# Aedes aegypti 5570055 (NIPSNAP domain-containing protein)

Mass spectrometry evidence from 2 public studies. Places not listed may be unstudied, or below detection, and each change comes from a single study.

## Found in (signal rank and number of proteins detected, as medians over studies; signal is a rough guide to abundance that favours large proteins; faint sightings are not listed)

  larva  #350 of 860 (1 study)
  testis (Aedes aegypti with Wolbachia pipientis)  #660 of 2400 (1 study)
  embryo (Aedes aegypti with Wolbachia pipientis)  #470 of 1000 (1 study)